Homo sapiens Protein unc-13 homolog C (UNC13C)

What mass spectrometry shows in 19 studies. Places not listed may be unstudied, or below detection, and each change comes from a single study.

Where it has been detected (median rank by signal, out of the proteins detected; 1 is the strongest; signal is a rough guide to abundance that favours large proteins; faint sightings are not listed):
- patient-derived glioblastoma cells	no. 310 of 4100 (1 study)
- hCMEC/D3 cells	no. 970 of 3200 (1 study)
- thyroid	no. 790 of 1900 (1 study)
- hippocampus	no. 1500 of 5300 (1 study)
- CA1 region of hippocampus	no. 1600 of 5300 (1 study)
- lymph node	no. 990 of 2000 (1 study)
- prefrontal cortex	no. 2300 of 8500 (1 study)
- cerebellum	no. 1900 of 3700 (5 studies, 1700 to 2500)
- HFFF-TERT fibroblasts (Homo sapiens with human cytomegalovirus)	no. 3600 of 5800 (1 study)
- KCNR cells	no. 4800 of 8700 (1 study)
- iPSC-derived cardiomyocytes	no. 4000 of 6000 (1 study)
- SEM cells	no. 5100 of 8100 (1 study)
- SH-SY5Y cells	no. 5300 of 8700 (3 studies, 1100 to 5500)
- Mast97 cells	no. 5500 of 8700 (1 study)
- MAST109 cells	no. 5900 of 8700 (1 study)

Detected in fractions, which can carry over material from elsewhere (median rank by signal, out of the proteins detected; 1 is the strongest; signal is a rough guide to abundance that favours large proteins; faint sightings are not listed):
- T47D cells, mitochondria	no. 310 of 2100 (1 study)
- MCF-12F cells, mitochondria	no. 380 of 2100 (1 study)
- brain, sarkosyl-insoluble fraction	no. 600 of 2500 (1 study)
- MDA-MB-231 cells, mitochondria	no. 580 of 2100 (1 study)

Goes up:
- human HEK293 cells; ATP5F1B knockout vs wild type: quantified only in ATP5F1B KO (n=3)